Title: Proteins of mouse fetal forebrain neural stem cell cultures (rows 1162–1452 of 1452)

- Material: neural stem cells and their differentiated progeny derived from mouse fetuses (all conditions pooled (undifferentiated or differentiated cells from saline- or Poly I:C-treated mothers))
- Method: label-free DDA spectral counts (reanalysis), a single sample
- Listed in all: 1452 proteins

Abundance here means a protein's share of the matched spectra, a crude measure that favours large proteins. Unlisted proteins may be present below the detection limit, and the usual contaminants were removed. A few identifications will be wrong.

Grb2: 0.027%; Specc1: 0.027%; Cbx5: 0.027%; Luc7l3: 0.027%; Ndufaf2: 0.027%; Iqgap2: 0.027%; Hdgfl2: 0.027%; Atrx: 0.027%; Hsph1: 0.027%; Dag1: 0.027%; Mccc2: 0.027%; Sh3gl1: 0.027%; Xpnpep1: 0.027%; Ndufa12: 0.027%; Picalm: 0.027%; Ndufa4: 0.027%; Dync1li2: 0.027%; Ppp2r2a: 0.027%; Snrnp40: 0.027%; Dnajc8: 0.027%; Hbs1l: 0.027%; Spr: 0.027%; Raly: 0.027%; Vat1: 0.027%; Ist1: 0.02%.
Pgls: 0.02%; Mrpl41: 0.02%; Lsm7: 0.02%; Kgd4: 0.02%; Ndufb3: 0.02%; Hypk: 0.02%; Emc2: 0.02%; Dis3: 0.02%; Lztfl1: 0.02%; Psmd8: 0.02%; Eif3k: 0.02%; Dpp7: 0.02%; Aif1l: 0.02%; Oga: 0.02%; Mrpl4: 0.02%; Npl: 0.02%; Eif3f: 0.02%; Napa: 0.02%; Mrps22: 0.02%; Atp5f1d: 0.02%; Rufy3: 0.02%; Ephx1: 0.02%; Lamtor5: 0.02%; Rpl15: 0.02%; Ssr1: 0.02%.
Chmp5: 0.02%; Pofut2: 0.02%; Lamtor1: 0.02%; Rfc3: 0.02%; Wasl: 0.02%; Elp2: 0.02%; Rpa1: 0.02%; Mix23: 0.02%; Cdc16: 0.02%; Pspc1: 0.02%; Vps18: 0.02%; Golga2: 0.02%; Sgpl1: 0.02%; Aamdc: 0.02%; Gspt1: 0.02%; Sf3b4: 0.02%; Dcaf8: 0.02%; Ralb: 0.02%; Dnajc3: 0.02%; Ppp6r3: 0.02%; Arpc5: 0.02%; Rbm10: 0.02%; Ogfr: 0.02%; Nup155: 0.02%; Eif2s2: 0.02%.
Hibadh: 0.02%; Clint1: 0.02%; Dpp3: 0.02%; Arfgap2: 0.02%; Wbp11: 0.02%; Mvd: 0.02%; Nrbp1: 0.02%; Wdr77: 0.02%; Myo5a: 0.02%; Mpi: 0.02%; Xpo5: 0.02%; Clpx: 0.02%; Lsm8: 0.02%; Rpl38: 0.02%; Psmg1: 0.02%; Mtco2: 0.02%; Gap43: 0.02%; Ndufb1: 0.02%; Atp1b2: 0.02%; Marcksl1: 0.02%; Rpl28: 0.02%; Rpl29: 0.02%; Sox2: 0.02%; Cox7a2: 0.02%; S100a11: 0.02%.
Ube2m: 0.02%; Wbp2: 0.02%; Sdf4: 0.02%; Hepacam: 0.02%; Fkbp5: 0.02%; Bcr: 0.02%; Ints4: 0.02%; Rpl35: 0.02%; Micos13: 0.02%; Arl8a: 0.02%; Gcsh: 0.02%; Cisd1: 0.02%; Ipo9: 0.02%; Gorasp2: 0.02%; Atp6v1g1: 0.02%; Stag1: 0.02%; Ndufa11: 0.02%; Bola1: 0.02%; Ndufa13: 0.02%; Lgmn: 0.02%; Rpl21: 0.02%; Psmb1: 0.02%; Skp1: 0.02%; Sh3glb1: 0.02%; Mrpl39: 0.02%.
Hmgn5: 0.02%; Drg2: 0.02%; Tbl1x: 0.02%; Vps29: 0.02%; Galk1: 0.02%; Tmed2: 0.02%; Ptges3: 0.02%; Srsf10: 0.02%; Ak1: 0.02%; Psmb3: 0.02%; Prkra: 0.02%; Stub1: 0.02%; Rbbp7: 0.02%; Eif4h: 0.02%; Ak4: 0.02%; Gsk3b: 0.02%; Timm8a1: 0.02%; Gipc1: 0.02%; Ggh: 0.02%; Itsn1: 0.02%; Nup160: 0.02%; Tfg: 0.02%; Eif3g: 0.02%; Mbd3: 0.02%; Sart1: 0.02%.
Ferritin (Q9CZE7): 0.02%; Taco1: 0.02%; Cab39: 0.02%; Gnl3: 0.02%; Cox5a: 0.02%; Gja1: 0.02%; Cst3: 0.02%; Tmsb4x: 0.02%; Bsg: 0.02%; Mmut: 0.02%; Rpl27a: 0.02%; Nudt10: 0.02%; Supt5h: 0.02%; Polr2a: 0.02%; Aprt: 0.02%; Rrm1: 0.02%; Itm2b: 0.02%; Zfr: 0.02%; Cfdp1: 0.02%; Xrcc6: 0.02%; Glb1: 0.02%; Acp2: 0.02%; Ubtf: 0.02%; Celf1: 0.02%; Usp4: 0.02%.
Rfc1: 0.02%; Gpm6a: 0.02%; Msh2: 0.02%; Fkbp2: 0.02%; Rangap1: 0.02%; Vps4b: 0.02%; Crat: 0.02%; Upp1: 0.02%; Dbt: 0.02%; Hccs: 0.02%; Stom: 0.02%; Atxn2: 0.02%; Atp2a2: 0.02%; Pym1: 0.02%; Camk2d: 0.02%; Mrps31: 0.02%; Fdxr: 0.02%; Cdk5: 0.02%; Rab6a: 0.02%; Casp6: 0.02%; Ctbp2: 0.02%; Arf5: 0.02%; Impa1: 0.02%; Gnao1: 0.02%; Camk2g: 0.02%.
Tpm3: 0.02%; Actn1: 0.02%; Ap1b1: 0.02%; Ppp1cb: 0.02%; Vac14: 0.02%; Hars2: 0.02%; Prps1: 0.02%; H1f10: 0.02%; Zfp334: 0.02%; Rabgap1: 0.02%; Srsf11: 0.02%; Rap1gds1: 0.02%; Farp1: 0.02%; Bin1: 0.02%; Clta: 0.02%; Gsto1: 0.02%; Gclm: 0.02%; Ppt2: 0.02%; Mgll: 0.02%; Lsm2: 0.02%; Gamt: 0.02%; Ddx6: 0.02%; Atp5mf: 0.02%; Smpdl3b: 0.02%; Elp1: 0.02%.
Cstf2: 0.02%; Dars2: 0.02%; Dglucy: 0.02%; Nrcam: 0.02%; Mtdh: 0.02%; Fbxo2: 0.02%; Ints3: 0.02%; Opa1: 0.02%; Mtch2: 0.02%; Acap2: 0.02%; Cnot1: 0.02%; Kifbp: 0.02%; Exoc8: 0.02%; Oxsr1: 0.02%; Psmd5: 0.02%; Mrps27: 0.02%; Pdhx: 0.02%; Eea1: 0.02%; Lsamp: 0.02%; Rpl24: 0.02%; Cpsf7: 0.02%; Mrpl22: 0.02%; Ptges2: 0.02%; Usp47: 0.02%; Map1s: 0.02%.
Arhgap12: 0.02%; Vps26b: 0.02%; Uba3: 0.02%; Abi1: 0.02%; Prpf31: 0.02%; Tcerg1: 0.02%; Smchd1: 0.02%; Cpsf6: 0.02%; U2surp: 0.02%; Uap1l1: 0.02%; Arpc4: 0.02%; Eif4e: 0.02%; Rpl22: 0.02%; Lxn: 0.02%; Usp9x: 0.02%; Ctps1: 0.02%; Rpl19: 0.02%; Srsf3: 0.02%; Lypla1: 0.02%; Rsu1: 0.02%; Enah: 0.02%; Atp5me: 0.02%; Fahd2a: 0.02%; Hs1bp3: 0.02%; Eif3j1: 0.02%.
Pds5a: 0.02%; Dip2b: 0.02%; Aak1: 0.02%; Edc4: 0.02%; Ppp1r7: 0.02%; Acaca: 0.02%; Samhd1: 0.02%; Stxbp3: 0.02%; Asns: 0.02%; Ewsr1: 0.02%; Pdcd4: 0.02%; Ppp1r14b: 0.02%; Fkbp3: 0.02%; Commd3: 0.02%; Omg: 0.02%; Cul3: 0.02%.